**Arabidopsis thaliana EX1 Protein EXECUTER 1, chloroplastic [Q93YW0]**

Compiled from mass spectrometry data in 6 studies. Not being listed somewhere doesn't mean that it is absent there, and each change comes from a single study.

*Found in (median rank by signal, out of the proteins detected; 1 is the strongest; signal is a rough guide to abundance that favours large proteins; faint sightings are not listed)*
* whole plant  no. 3500 of 10000 (1 study)
* seedling  no. 2800 of 5800 (3 studies, 1700 to 3000)
* seed  no. 5100 of 7800 (1 study)

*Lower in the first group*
* 15-day-old Arabidopsis thaliana Col-0 seedlings grown on MS agar with 1% sucrose; cycloheximide (24 h) vs no cycloheximide (24 h), wild type: quantified only in WT 24 h (n=5)